**Protein LTO1 homolog (Lto1) in Mus musculus**

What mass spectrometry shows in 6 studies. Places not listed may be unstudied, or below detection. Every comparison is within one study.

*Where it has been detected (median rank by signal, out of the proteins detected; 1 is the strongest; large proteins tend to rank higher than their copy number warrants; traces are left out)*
embryonic stem cells  rank 3700 of 5500 (2 studies, 3700 to 3800)
testis  rank 5500 of 8600 (1 study)

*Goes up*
LPS (24 h) vs untreated, in wild type cells [immortalized adult-derived mouse microglial (IMG) cells]: 1.8× (n=3)
IgE and IL-4 vs untreated [cultured primary mouse mast cells]: quantified only in IgE + IL-4 (n=4)
IgE and IL-33 vs untreated [cultured primary mouse mast cells]: quantified only in IgE + IL-33 (n=4)
IL-4 and IL-33 vs untreated [cultured primary mouse mast cells]: quantified only in IL-4 + IL-33 (n=4)
IgE, IL-4 and IL-33 vs untreated [cultured primary mouse mast cells]: quantified only in IgE + IL-4 + IL-33 (n=4)

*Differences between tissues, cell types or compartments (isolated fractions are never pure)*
nucleus vs cytosol [mouse neural stem cells]: quantified only in cytosol (n=4)